**Protein seu-1 (seu-1), Caenorhabditis elegans**

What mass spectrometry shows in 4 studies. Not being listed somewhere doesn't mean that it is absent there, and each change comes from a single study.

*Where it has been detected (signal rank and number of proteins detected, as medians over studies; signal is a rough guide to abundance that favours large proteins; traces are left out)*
* young adult — rank 1400 of 5400 (1 study)
* whole animal — rank 3500 of 6000 (1 study)
* whole body — rank 3600 of 5300 (2 studies, 3500 to 3600)
* L4 larva — rank 3800 of 6000 (1 study)